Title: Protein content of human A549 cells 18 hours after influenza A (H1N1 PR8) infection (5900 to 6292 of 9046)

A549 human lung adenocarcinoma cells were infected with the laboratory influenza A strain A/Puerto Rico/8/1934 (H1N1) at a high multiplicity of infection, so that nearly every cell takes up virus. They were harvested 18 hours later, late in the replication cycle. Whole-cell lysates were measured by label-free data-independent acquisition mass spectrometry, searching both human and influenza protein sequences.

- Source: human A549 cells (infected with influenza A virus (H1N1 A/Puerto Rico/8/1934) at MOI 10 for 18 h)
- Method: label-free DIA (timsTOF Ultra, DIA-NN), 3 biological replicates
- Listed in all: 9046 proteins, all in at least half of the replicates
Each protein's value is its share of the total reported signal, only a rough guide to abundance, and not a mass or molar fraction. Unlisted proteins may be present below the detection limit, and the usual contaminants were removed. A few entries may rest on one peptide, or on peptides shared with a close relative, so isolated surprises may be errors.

symbol	name	amount (ppm)	detected_in
CNEP1R1	Nuclear envelope phosphatase-regulatory subunit 1	12	3/3
TYW5	tRNA wybutosine-synthesizing protein 5	12	3/3
ANKRD50	Ankyrin repeat domain-containing protein 50	12	3/3
TUBB2B	Tubulin beta-2B chain	12	3/3
SLC25A46	Mitochondrial outer membrane protein SLC25A46	12	3/3
MYL6B	Myosin light chain 6B	12	3/3
SYTL4	Synaptotagmin-like protein 4	12	3/3
SNTB1	Beta-1-syntrophin	12	3/3
POLG2	DNA polymerase subunit gamma-2	12	3/3
TTF1	Transcription termination factor 1	12	3/3
NUDT16	U8 snoRNA-decapping enzyme	12	3/3
FKBP14	Peptidyl-prolyl cis-trans isomerase FKBP14	12	3/3
REPS2	RalBP1-associated Eps domain-containing protein 2	12	3/3
CDKN1A	Cyclin-dependent kinase inhibitor 1	12	3/3
TBX3	T-box transcription factor TBX3	12	3/3
TRIP6	Thyroid receptor-interacting protein 6	12	3/3
DHX40	Probable ATP-dependent RNA helicase DHX40	12	3/3
IFT57	Intraflagellar transport protein 57 homolog	12	3/3
SVIP	Small VCP/p97-interacting protein	12	3/3
INTS15	Integrator complex subunit 15	12	3/3
OSTM1	Osteopetrosis-associated transmembrane protein 1	12	3/3
SLC37A4	Glucose-6-phosphate exchanger SLC37A4	12	3/3
RFT1	Man(5)GlcNAc(2)-PP-dolichol translocation protein RFT1	12	3/3
MYO10	Unconventional myosin-X	12	3/3
TJAP1	Tight junction-associated protein 1	12	3/3
STK33	Serine/threonine-protein kinase 33	12	2/3
TDRD3	Tudor domain-containing protein 3	12	3/3
DHX32	Putative pre-mRNA-splicing factor ATP-dependent RNA helicase DHX32	12	3/3
WDFY3	WD repeat and FYVE domain-containing protein 3	12	3/3
HMG20B	SWI/SNF-related matrix-associated actin-dependent regulator of chromatin subfamily E member 1-related	12	3/3
CTDSPL2	CTD small phosphatase-like protein 2	12	3/3
ZFC3H1	Zinc finger C3H1 domain-containing protein	12	3/3
FOXO1	Forkhead box protein O1	12	3/3
ECSIT	Evolutionarily conserved signaling intermediate in Toll pathway, mitochondrial	12	3/3
LRRK2	Leucine-rich repeat serine/threonine-protein kinase 2	12	3/3
MROH1	Maestro heat-like repeat-containing protein family member 1	12	3/3
SAP30	Histone deacetylase complex subunit SAP30	12	3/3
ALKBH4	Alpha-ketoglutarate-dependent dioxygenase alkB homolog 4	12	3/3
RHBDD3	Rhomboid domain-containing protein 3	12	3/3
SH2B1	SH2B adapter protein 1	12	3/3
AP1AR	AP-1 complex-associated regulatory protein	12	3/3
RELL1	RELT-like protein 1	12	3/3
SLC35E1	Solute carrier family 35 member E1	12	3/3
KIFC1	Kinesin-like protein KIFC1	12	3/3
AMACR	Alpha-methylacyl-CoA racemase	12	3/3
OXNAD1	Oxidoreductase NAD-binding domain-containing protein 1	12	3/3
SLC25A19	Mitochondrial thiamine pyrophosphate carrier	12	3/3
TAF12	Transcription initiation factor TFIID subunit 12	12	3/3
CCNB1	G2/mitotic-specific cyclin-B1	12	3/3
PADI2	Protein-arginine deiminase type-2	12	3/3
ELMO1	Engulfment and cell motility protein 1	12	3/3
ICE2	Little elongation complex subunit 2	12	3/3
AGFG2	Arf-GAP domain and FG repeat-containing protein 2	12	3/3
AGO1	Protein argonaute-1	12	3/3
CDK16	Cyclin-dependent kinase 16	12	3/3
SENP8	Sentrin-specific protease 8	12	3/3
JAK1	Tyrosine-protein kinase JAK1	12	3/3
IFT172	Intraflagellar transport protein 172 homolog	12	3/3
TRMU	Mitochondrial tRNA-specific 2-thiouridylase 1	11	3/3
CCP110	Centriolar coiled-coil protein of 110 kDa	11	3/3
CRTC2	CREB-regulated transcription coactivator 2	11	3/3
ISCA1	Iron-sulfur cluster assembly 1 homolog, mitochondrial	11	3/3
KLHL42	Kelch-like protein 42	11	3/3
CCNDBP1	Cyclin-D1-binding protein 1	11	3/3
DSTYK	Dual serine/threonine and tyrosine protein kinase	11	3/3
RECQL5	ATP-dependent DNA helicase Q5	11	3/3
RBM15B	Putative RNA-binding protein 15B	11	3/3
OSCP1	Protein OSCP1	11	3/3
TLK1	Serine/threonine-protein kinase tousled-like 1	11	3/3
SLC1A4	Neutral amino acid transporter A	11	3/3
INTS6	Integrator complex subunit 6	11	3/3
OXR1	Oxidation resistance protein 1	11	3/3
RAD18	E3 ubiquitin-protein ligase RAD18	11	3/3
ARR3	Arrestin-C	11	3/3
PTPN13	Tyrosine-protein phosphatase non-receptor type 13	11	3/3
NLRX1	NLR family member X1	11	3/3
MCUB	Calcium uniporter regulatory subunit MCUb, mitochondrial	11	3/3
POGLUT1	Protein O-glucosyltransferase 1	11	3/3
GARRE1	Granule associated Rac and RHOG effector protein 1	11	3/3
CGRRF1	Cell growth regulator with RING finger domain protein 1	11	3/3
ACTN3	Alpha-actinin-3	11	2/3
NFATC3	Nuclear factor of activated T-cells, cytoplasmic 3	11	3/3
NDC80	Kinetochore protein NDC80 homolog	11	3/3
SARAF	Store-operated calcium entry-associated regulatory factor	11	3/3
ZNF770	Zinc finger protein 770	11	3/3
ICA1	Islet cell autoantigen 1	11	3/3
ANAPC16	Anaphase-promoting complex subunit 16	11	3/3
NT5C3B	7-methylguanosine phosphate-specific 5'-nucleotidase	11	3/3
RASEF	Ras and EF-hand domain-containing protein	11	3/3
NCAPG2	Condensin-2 complex subunit G2	11	3/3
PDRG1	p53 and DNA damage-regulated protein 1	11	3/3
RACGAP1	Rac GTPase-activating protein 1	11	3/3
CTU2	Cytoplasmic tRNA 2-thiolation protein 2	11	3/3
RMC1	Regulator of MON1-CCZ1 complex	11	3/3
TBP	TATA-box-binding protein	11	3/3
GTF2H5	General transcription factor IIH subunit 5	11	3/3
C19orf47	Uncharacterized protein C19orf47	11	3/3
CBS	Cystathionine beta-synthase	11	3/3
PHLDB3	Pleckstrin homology-like domain family B member 3	11	3/3
AGAP3	Arf-GAP with GTPase, ANK repeat and PH domain-containing protein 3	11	3/3
LDLRAP1	Low density lipoprotein receptor adapter protein 1	11	3/3
RNF126	E3 ubiquitin-protein ligase RNF126	11	3/3
GNB1L	Guanine nucleotide-binding protein subunit beta-like protein 1	11	3/3
HJURP	Holliday junction recognition protein	11	2/3
HAUS3	HAUS augmin-like complex subunit 3	11	3/3
COQ3	Ubiquinone biosynthesis O-methyltransferase, mitochondrial	11	3/3
ADAT3	Probable inactive tRNA-specific adenosine deaminase-like protein 3	11	3/3
RNPC3	RNA-binding region-containing protein 3	11	3/3
DSN1	Kinetochore-associated protein DSN1 homolog	11	3/3
ERBB2	Receptor tyrosine-protein kinase erbB-2	11	3/3
PLIN4	Perilipin-4	11	3/3
HEMK2	Methyltransferase HEMK2	11	3/3
CUEDC1	CUE domain-containing protein 1	11	3/3
MAP3K21	Mitogen-activated protein kinase kinase kinase 21	11	3/3
RSBN1L	Lysine-specific demethylase RSBN1L	11	3/3
BST2	Bone marrow stromal antigen 2	11	3/3
APH1A	Gamma-secretase subunit APH-1A	11	3/3
CUL7	Cullin-7	11	3/3
ABHD16A	Phosphatidylserine lipase ABHD16A	11	3/3
DDHD1	Phospholipase DDHD1	11	3/3
ELK3	ETS domain-containing protein Elk-3	11	3/3
KHDRBS3	KH domain-containing, RNA-binding, signal transduction-associated protein 3	11	3/3
NR2C2	Nuclear receptor subfamily 2 group C member 2	11	3/3
NUDT18	8-oxo-dGDP phosphatase NUDT18	11	3/3
NRBP2	Nuclear receptor-binding protein 2	11	3/3
CDKN2AIP	CDKN2A-interacting protein	11	3/3
SCAF4	SR-related and CTD-associated factor 4	11	2/3
WAC	WW domain-containing adapter protein with coiled-coil	11	3/3
EIF5A2	Eukaryotic translation initiation factor 5A-2	11	3/3
TRNAU1AP	tRNA selenocysteine 1-associated protein 1	11	3/3
FNIP1	Folliculin-interacting protein 1	11	3/3
LDAF1	Lipid droplet assembly factor 1	11	2/3
ZBED1	E3 SUMO-protein ligase ZBED1	11	3/3
ANKRD27	Ankyrin repeat domain-containing protein 27	11	3/3
RBM38	RNA-binding protein 38	11	3/3
FANCG	Fanconi anemia group G protein	11	3/3
WWOX	WW domain-containing oxidoreductase	11	3/3
GEMIN8	Gem-associated protein 8	11	3/3
ZNG1A	Zinc-regulated GTPase metalloprotein activator 1A	11	3/3
FAM83G	Protein FAM83G	11	3/3
ARSB	Arylsulfatase B	11	3/3
DVL3	Segment polarity protein dishevelled homolog DVL-3	11	3/3
FGFR1OP2	FGFR1 oncogene partner 2	11	3/3
BCAR3	Breast cancer anti-estrogen resistance protein 3	11	3/3
AP1S2	AP-1 complex subunit sigma-2	11	3/3
ZNF8	Zinc finger protein 8	11	3/3
MSL1	Male-specific lethal 1 homolog	11	3/3
IL6ST	Interleukin-6 receptor subunit beta	11	3/3
FAS	Tumor necrosis factor receptor superfamily member 6	11	3/3
TRIM27	Zinc finger protein RFP	11	3/3
PRMT9	Protein arginine N-methyltransferase 9	11	3/3
PIP5K1A	Phosphatidylinositol 4-phosphate 5-kinase type-1 alpha	11	3/3
YY2	Transcription factor YY2	11	3/3
FBXL20	F-box/LRR-repeat protein 20	11	3/3
NTRK3	NT-3 growth factor receptor	11	3/3
GLDC	Glycine dehydrogenase (decarboxylating), mitochondrial	11	3/3
STEAP3	Metalloreductase STEAP3	11	3/3
MLPH	Melanophilin	11	3/3
NFIB	Nuclear factor 1 B-type	11	3/3
GID4	Glucose-induced degradation protein 4 homolog	11	3/3
RFX3	Transcription factor RFX3	11	3/3
FAAP100	Fanconi anemia core complex-associated protein 100	11	3/3
SH3BP2	SH3 domain-binding protein 2	11	3/3
NAA20	N-alpha-acetyltransferase 20	11	3/3
MAZ	Myc-associated zinc finger protein	11	3/3
GPATCH2	G patch domain-containing protein 2	11	3/3
PTPN3	Tyrosine-protein phosphatase non-receptor type 3	11	3/3
MRPS18C	Small ribosomal subunit protein bS18m	11	3/3
RBMXL1	RNA binding motif protein, X-linked-like-1	11	3/3
TMEM222	Transmembrane protein 222	11	3/3
ATG2B	Autophagy-related protein 2 homolog B	11	3/3
SIRT6	NAD-dependent protein deacylase sirtuin-6	11	3/3
LPAR1	Lysophosphatidic acid receptor 1	11	3/3
CLK3	Dual specificity protein kinase CLK3	11	3/3
TIMELESS	Protein timeless homolog	11	3/3
FRA10AC1	Protein FRA10AC1	11	3/3
POM121C	Nuclear envelope pore membrane protein POM 121C	11	3/3
USP13	Ubiquitin carboxyl-terminal hydrolase 13	11	3/3
WASHC2A	WASH complex subunit 2A	11	3/3
MAST4	Microtubule-associated serine/threonine-protein kinase 4	11	3/3
CIAO3	Cytosolic iron-sulfur assembly component 3	11	3/3
PAPOLG	Poly(A) polymerase gamma	11	3/3
NDRG2	Protein NDRG2	11	3/3
SESTD1	SEC14 domain and spectrin repeat-containing protein 1	11	3/3
CEP170B	Centrosomal protein of 170 kDa protein B	11	3/3
FAM168A	Protein FAM168A	11	3/3
ACOT8	Acyl-coenzyme A thioesterase 8	11	3/3
CTH	Cystathionine gamma-lyase	11	3/3
THBS1	Thrombospondin-1	11	3/3
PLK1	Serine/threonine-protein kinase PLK1	11	3/3
SOCS6	Suppressor of cytokine signaling 6	11	3/3
UGCG	Ceramide glucosyltransferase	11	3/3
POLR3H	DNA-directed RNA polymerase III subunit RPC8	11	3/3
C1orf122	Uncharacterized protein C1orf122	11	3/3
SMAP2	Stromal membrane-associated protein 2	11	3/3
ZNF532	Zinc finger protein 532	11	3/3
MUC13	Mucin-13	11	3/3
UPF3A	Regulator of nonsense transcripts 3A	11	3/3
MSL2	E3 ubiquitin-protein ligase MSL2	11	2/3
FERRY3	Ferry endosomal RAB5 effector complex subunit 3	11	3/3
NME6	Nucleoside diphosphate kinase 6	11	3/3
TCAIM	T-cell activation inhibitor, mitochondrial	11	3/3
NUS1	Dehydrodolichyl diphosphate synthase complex subunit NUS1	11	3/3
RAPGEF1	Rap guanine nucleotide exchange factor 1	11	3/3
DAB2IP	Disabled homolog 2-interacting protein	11	3/3
TCF20	Transcription factor 20	11	3/3
SESN1	Sestrin-1	11	3/3
PRKAA2	5'-AMP-activated protein kinase catalytic subunit alpha-2	11	3/3
RPL22L1	Ribosomal protein eL22-like	11	3/3
IFT122	Intraflagellar transport protein 122 homolog	11	3/3
KCTD9	BTB/POZ domain-containing protein KCTD9	11	3/3
SAT2	Thialysine N-epsilon-acetyltransferase	11	3/3
WDR91	WD repeat-containing protein 91	11	3/3
MIER2	Mesoderm induction early response protein 2	11	3/3
HSD17B6	17-beta-hydroxysteroid dehydrogenase type 6	11	3/3
STK11IP	Serine/threonine-protein kinase 11-interacting protein	11	3/3
ZBTB11	Zinc finger and BTB domain-containing protein 11	11	3/3
MANSC1	MANSC domain-containing protein 1	11	3/3
DNAAF2	Protein kintoun	11	3/3
ALAD	Delta-aminolevulinic acid dehydratase	11	3/3
OPLAH	5-oxoprolinase	11	3/3
CCNL1	Cyclin-L1	11	3/3
MYO19	Unconventional myosin-XIX	11	3/3
UNC119	Protein unc-119 homolog A	11	3/3
PARVB	Beta-parvin	11	3/3
NARF	Nuclear prelamin A recognition factor	11	3/3
TMEM104	Transmembrane protein 104	11	3/3
C1S	Complement C1s subcomponent	11	3/3
CLDN3	Claudin-3	11	3/3
NOPCHAP1	NOP protein chaperone 1	11	3/3
TRAF7	E3 ubiquitin-protein ligase TRAF7	11	3/3
PIK3CB	Phosphatidylinositol 4,5-bisphosphate 3-kinase catalytic subunit beta isoform	11	3/3
ST3GAL4	CMP-N-acetylneuraminate-beta-galactosamide-alpha-2,3-sialyltransferase 4	11	3/3
CEP44	Centrosomal protein of 44 kDa	11	3/3
RAD17	Cell cycle checkpoint protein RAD17	11	3/3
CDCP1	CUB domain-containing protein 1	11	3/3
SMAD1	Mothers against decapentaplegic homolog 1	11	3/3
NDUFAF6	NADH dehydrogenase (ubiquinone) complex I, assembly factor 6	11	3/3
SLC15A4	Solute carrier family 15 member 4	11	3/3
MARK3	MAP/microtubule affinity-regulating kinase 3	11	3/3
PPP3CB	Serine/threonine-protein phosphatase 2B catalytic subunit beta isoform	11	3/3
TRIT1	tRNA dimethylallyltransferase	11	3/3
EDIL3	EGF-like repeat and discoidin I-like domain-containing protein 3	11	3/3
DCBLD2	Discoidin, CUB and LCCL domain-containing protein 2	11	3/3
HTRA2	Serine protease HTRA2, mitochondrial	11	3/3
SNX29	Sorting nexin-29	11	3/3
SFT2D2	Vesicle transport protein SFT2B	11	3/3
TFDP1	Transcription factor Dp-1	11	3/3
ABI2	Abl interactor 2	11	3/3
ZDHHC6	Palmitoyltransferase ZDHHC6	11	3/3
PPP3CC	Serine/threonine-protein phosphatase 2B catalytic subunit gamma isoform	11	3/3
RBFOX2	RNA binding protein fox-1 homolog 2	11	3/3
SHARPIN	Sharpin	11	3/3
SIPA1	Signal-induced proliferation-associated protein 1	11	3/3
UQCC5	Ubiquinol-cytochrome c reductase complex assembly factor 5	11	3/3
TMEM168	Transmembrane protein 168	11	3/3
ZNF845	Zinc finger protein 845	11	3/3
DNPH1	5-hydroxymethyl-dUMP N-hydrolase	11	3/3
SKA1	SKA complex subunit 1	11	3/3
SETD2	Histone-lysine N-methyltransferase SETD2	11	3/3
DOCK4	Dedicator of cytokinesis protein 4	11	3/3
TRAF5	TNF receptor-associated factor 5	11	3/3
RANGRF	Ran guanine nucleotide release factor	11	3/3
TIMM10B	Mitochondrial import inner membrane translocase subunit Tim10 B	11	2/3
ZNF318	Zinc finger protein 318	11	3/3
MAPK7	Mitogen-activated protein kinase 7	11	3/3
RBM41	RNA-binding protein 41	11	3/3
ATP11B	Phospholipid-transporting ATPase IF	11	3/3
PYGM	Glycogen phosphorylase, muscle form	11	3/3
ITGB1BP1	Integrin beta-1-binding protein 1	11	3/3
DPH6	Diphthine--ammonia ligase	11	3/3
NUFIP1	FMR1-interacting protein NUFIP1	11	3/3
LIX1L	LIX1-like protein	11	3/3
CEP89	Centrosomal protein of 89 kDa	11	3/3
NHEJ1	Non-homologous end-joining factor 1	11	3/3
ARHGEF17	Rho guanine nucleotide exchange factor 17	10	3/3
CNRIP1	CB1 cannabinoid receptor-interacting protein 1	10	3/3
SLC20A1	Sodium-dependent phosphate transporter 1	10	3/3
C3	Complement C3	10	3/3
ELF1	ETS-related transcription factor Elf-1	10	3/3
TP53BP2	Apoptosis-stimulating of p53 protein 2	10	3/3
BCL2L15	Bcl-2-like protein 15	10	3/3
TADA2B	Transcriptional adapter 2-beta	10	3/3
ESS2	Splicing factor ESS-2 homolog	10	3/3
CDK5RAP2	CDK5 regulatory subunit-associated protein 2	10	3/3
AP4S1	AP-4 complex subunit sigma-1	10	3/3
GTF3C6	General transcription factor 3C polypeptide 6	10	3/3
GNA12	Guanine nucleotide-binding protein subunit alpha-12	10	3/3
RNF187	E3 ubiquitin-protein ligase RNF187	10	3/3
TMEM161A	Transmembrane protein 161A	10	3/3
SMPD2	Sphingomyelin phosphodiesterase 2	10	3/3
KSR1	Kinase suppressor of Ras 1	10	3/3
COPS7B	COP9 signalosome complex subunit 7b	10	3/3
TRIM68	E3 ubiquitin-protein ligase TRIM68	10	3/3
TAB2	TGF-beta-activated kinase 1 and MAP3K7-binding protein 2	10	3/3
OSBP2	Oxysterol-binding protein 2	10	3/3
DUSP1	Dual specificity protein phosphatase 1	10	3/3
ZNF451	E3 SUMO-protein ligase ZNF451	10	3/3
SARM1	NAD(+) hydrolase SARM1	10	3/3
NADK	NAD kinase	10	3/3
ALG6	Dolichyl pyrophosphate Man9GlcNAc2 alpha-1,3-glucosyltransferase	10	3/3
GTF2H3	General transcription factor IIH subunit 3	10	3/3
ZBTB14	Zinc finger and BTB domain-containing protein 14	10	3/3
RXRB	Retinoic acid receptor RXR-beta	10	3/3
ABL2	Tyrosine-protein kinase ABL2	10	3/3
TAF10	Transcription initiation factor TFIID subunit 10	10	3/3
SOS2	Son of sevenless homolog 2	10	3/3
METTL21A	Protein N-lysine methyltransferase METTL21A	10	3/3
XPO6	Exportin-6	10	3/3
ELOVL1	Very long chain fatty acid elongase 1	10	3/3
F8A1	40-kDa huntingtin-associated protein	10	3/3
SAMTOR	S-adenosylmethionine sensor upstream of mTORC1	10	3/3
RNF111	E3 ubiquitin-protein ligase Arkadia	10	3/3
OMA1	Metalloendopeptidase OMA1, mitochondrial	10	3/3
TARBP1	tRNA (guanosine(18)-2'-O)-methyltransferase TARBP1	10	3/3
SCAMP2	Secretory carrier-associated membrane protein 2	10	3/3
ZYG11B	Protein zyg-11 homolog B	10	3/3
CENPX	Centromere protein X	10	3/3
IFFO2	Intermediate filament family orphan 2	10	3/3
SGK2	Serine/threonine-protein kinase Sgk2	10	3/3
DTNB	Dystrobrevin beta	10	3/3
NES	Nestin	10	3/3
KIF13A	Kinesin-like protein KIF13A	10	3/3
PITPNM2	Membrane-associated phosphatidylinositol transfer protein 2	10	3/3
YJU2B	Probable splicing factor YJU2B	10	3/3
PANK3	Pantothenate kinase 3	10	3/3
PRDM4	PR domain zinc finger protein 4	10	3/3
MTCL2	Microtubule cross-linking factor 2	10	3/3
S100A2	Protein S100-A2	10	3/3
BTBD1	BTB/POZ domain-containing protein 1	10	3/3
MCRS1	Microspherule protein 1	10	3/3
PPTC7	Protein phosphatase PTC7 homolog	10	3/3
MAP7D2	MAP7 domain-containing protein 2	10	3/3
KDM6A	Lysine-specific demethylase 6A	10	3/3
TAF1C	TATA box-binding protein-associated factor RNA polymerase I subunit C	10	3/3
TGFBI	Transforming growth factor-beta-induced protein ig-h3	10	3/3
SNAP25	Synaptosomal-associated protein 25	10	3/3
KDM5B	Lysine-specific demethylase 5B	10	3/3
ZNF507	Zinc finger protein 507	10	3/3
PIK3CA	Phosphatidylinositol 4,5-bisphosphate 3-kinase catalytic subunit alpha isoform	10	3/3
STRIP1	Striatin-interacting protein 1	10	3/3
PRKAB2	5'-AMP-activated protein kinase subunit beta-2	10	3/3
PICK1	PRKCA-binding protein	10	3/3
FAM234A	Protein FAM234A	10	3/3
TSR2	Pre-rRNA-processing protein TSR2 homolog	10	3/3
PHKG2	Phosphorylase b kinase gamma catalytic chain, liver/testis isoform	10	3/3
NEXN	Nexilin	10	3/3
CHD7	Chromodomain-helicase-DNA-binding protein 7	10	3/3
WDR54	WD repeat-containing protein 54	10	3/3
TRIM11	E3 ubiquitin-protein ligase TRIM11	10	3/3
MIER3	Mesoderm induction early response protein 3	10	3/3
RAP2A	Ras-related protein Rap-2a	10	3/3
XPA	DNA repair protein complementing XP-A cells	10	3/3
POGK	Pogo transposable element with KRAB domain	10	3/3
MAP1LC3B2/MAP1LC3B	Microtubule-associated protein 1 light chain 3 beta 2	10	3/3
RBPJ	Recombining binding protein suppressor of hairless	10	3/3
DUS1L	tRNA-dihydrouridine(16/17) synthase [NAD(P)(+)]-like	10	3/3
WWP2	NEDD4-like E3 ubiquitin-protein ligase WWP2	10	3/3
WHAMM	WASP homolog-associated protein with actin, membranes and microtubules	10	3/3
REST	RE1-silencing transcription factor	10	3/3
ATG2A	Autophagy-related protein 2 homolog A	10	3/3
DLGAP5	Disks large-associated protein 5	10	3/3
ARID4A	AT-rich interactive domain-containing protein 4A	10	3/3
LARP6	La-related protein 6	10	3/3
SPG11	Spatacsin	10	3/3
TGS1	Trimethylguanosine synthase	10	3/3
ZNF84	Zinc finger protein 84	10	3/3
PDK2	[Pyruvate dehydrogenase (acetyl-transferring)] kinase isozyme 2, mitochondrial	10	3/3
PLEKHA7	Pleckstrin homology domain-containing family A member 7	10	3/3
ZRANB2	Zinc finger Ran-binding domain-containing protein 2	10	3/3
JAK2	Tyrosine-protein kinase JAK2	10	3/3
ELF2	ETS-related transcription factor Elf-2	10	3/3
SIN3B	Paired amphipathic helix protein Sin3b	10	3/3
SYF2	Pre-mRNA-splicing factor SYF2	10	3/3
UBE3B	Ubiquitin-protein ligase E3B	10	3/3
KHDC4	KH homology domain-containing protein 4	10	3/3
GNB5	Guanine nucleotide-binding protein subunit beta-5	10	3/3
PCDHB2	Protocadherin beta-2	10	2/3
ANKRD13A	Ankyrin repeat domain-containing protein 13A	10	3/3
NCOA3	Nuclear receptor coactivator 3	10	3/3
CHST14	Carbohydrate sulfotransferase 14	10	3/3
DAXX	Death domain-associated protein 6	10	3/3
SETDB1	Histone-lysine N-methyltransferase SETDB1	10	3/3
MUL1	Mitochondrial ubiquitin ligase activator of NFKB 1	10	3/3
GLIPR2	Golgi-associated plant pathogenesis-related protein 1	10	3/3
CCM2	Cerebral cavernous malformations 2 protein	10	3/3
ADGRG6	Adhesion G-protein coupled receptor G6	10	3/3
ATL1	Atlastin-1	10	3/3
C1orf52	UPF0690 protein C1orf52	10	3/3
ITPR1	Inositol 1,4,5-trisphosphate-gated calcium channel ITPR1	10	3/3
SRCIN1	SRC kinase signaling inhibitor 1	10	3/3
OFD1	Centriole and centriolar satellite protein OFD1	10	3/3
MANBA	Beta-mannosidase	10	3/3